Title: Ahsp – Alpha hemoglobin stabilizing protein in Rattus norvegicus

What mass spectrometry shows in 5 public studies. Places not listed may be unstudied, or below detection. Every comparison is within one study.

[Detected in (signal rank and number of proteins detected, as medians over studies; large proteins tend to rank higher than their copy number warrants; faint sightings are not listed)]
primitive heart tube  #2800 of 7100 (1 study)
right atrium  #2700 of 5700 (1 study)
left atrium  #3200 of 5600 (1 study)
left ventricle  #3700 of 5400 (1 study)

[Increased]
doxorubicin vs saline — hearts of young Sprague-Dawley rats, males and females pooled — 8.7x (n=6)

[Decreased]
3 h after oleic acid vs before treatment — lung tissue of rats — 2x (n=3)
6 h after oleic acid vs before treatment — lung tissue of rats — 2.4x (n=3)

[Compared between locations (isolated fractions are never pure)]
defect callus with scaffold vs contralateral bone, non-diabetic rats, 21 days — femoral bone tissue of rats — 3.5x lower (n=4)
defect callus with scaffold vs contralateral bone, diabetic rats, 21 days — femoral bone tissue of rats — 2.7x lower (n=4)